Arabidopsis thaliana OXA1L (Mitochondrial inner membrane protein OXA1-like)

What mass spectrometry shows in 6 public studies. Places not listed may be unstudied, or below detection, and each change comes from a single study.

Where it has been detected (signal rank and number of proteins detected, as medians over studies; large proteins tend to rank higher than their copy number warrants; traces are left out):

cell suspension culture; no. 1300 of 4800 (1 study)
whole plant; no. 3700 of 10000 (1 study)
root; no. 3300 of 7600 (3 studies, 1900 to 4500)

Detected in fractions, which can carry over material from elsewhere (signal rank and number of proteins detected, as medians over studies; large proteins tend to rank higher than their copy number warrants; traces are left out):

root, plasma membrane; no. 1200 of 4800 (1 study)